Hydroxysteroid 17-beta dehydrogenase 12 (HSD17B12), Sus scrofa

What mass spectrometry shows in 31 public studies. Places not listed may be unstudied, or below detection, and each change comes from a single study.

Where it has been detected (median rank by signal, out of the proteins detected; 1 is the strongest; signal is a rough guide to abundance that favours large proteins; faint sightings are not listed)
pituitary gland | no. 290 of 6400 (1 study)
pancreatic ductal organoids | no. 370 of 8300 (1 study)
pancreas | no. 450 of 6500 (2 studies, 400 to 510)
breast | no. 310 of 2200 (1 study)
cecum | no. 400 of 3500 (1 study)
jejunum | no. 410 of 3500 (1 study)
proximal colon | no. 440 of 3500 (1 study)
liver | no. 470 of 3700 (2 studies, 390 to 550)
duodenum | no. 570 of 3500 (1 study)
lung | no. 670 of 4600 (1 study)
distal colon | no. 570 of 3200 (1 study)
jejunum | no. 390 of 1300 (1 study)
stomach pylorus | no. 610 of 3000 (1 study)
anterior pituitary cells | no. 910 of 6400 (1 study)
skeletal muscle | no. 640 of 3000 (1 study)
IPEC-J2 cells (Sus scrofa with Salmonella enterica) | no. 540 of 2100 (1 study)
kidney | no. 700 of 3300 (1 study)
stomach fundus | no. 600 of 2400 (1 study)
IPEC-J2 cells | no. 600 of 2000 (1 study)
lung lower lobe | no. 810 of 3200 (1 study)
heart | no. 690 of 2400 (1 study)
jejunum (Sus scrofa domesticus with Porcine epidemic diarrhea virus) | no. 510 of 1300 (1 study)
caudate nucleus | no. 1100 of 5100 (1 study)
lung upper lobe | no. 850 of 2900 (1 study)
ileum | no. 950 of 3300 (1 study)
glomerulus | no. 610 of 1400 (1 study)
lung | no. 1200 of 4200 (2 studies, 880 to 1400)
fermented sausage (Sus scrofa with Lactococcus lactis) | no. 790 of 1900 (1 study)
endometrium | no. 1300 of 5100 (1 study)
granulosa cells | no. 1100 of 3700 (2 studies, 260 to 2000)
left atrium | no. 1400 of 5200 (1 study)
right atrium | no. 1400 of 5200 (1 study)
artery | no. 1000 of 2100 (1 study)
vocal fold | no. 920 of 1600 (1 study)
left ventricle | no. 1700 of 5000 (1 study)
cerebral cortex | no. 1800 of 4600 (1 study)
right ventricle | no. 1900 of 5000 (1 study)
airway leukocytes | no. 1500 of 2400 (1 study)
heart left ventricle | no. 1900 of 3500 (1 study)
peripheral blood mononuclear cells | no. 1900 of 2800 (1 study)
longissimus dorsi muscle | no. 2500 of 5100 (1 study)

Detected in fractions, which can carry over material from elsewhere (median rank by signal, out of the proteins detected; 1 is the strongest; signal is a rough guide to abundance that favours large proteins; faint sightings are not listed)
liver, microsomes | no. 210 of 1800 (1 study)
breast, decellularized extracellular matrix | no. 220 of 1300 (1 study)
gastric parietal cells, stimulation-associated vesicles | no. 730 of 2400 (1 study)

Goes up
6 months vs 0 months old, large-body Lijiang pigs [longissimus dorsi muscle of large-body Lijiang pigs]: 4.2x (n=3)
6 months vs 0 months old, small-body Lijiang pigs [longissimus dorsi muscle of small-body Lijiang pigs]: 3.1x (n=3)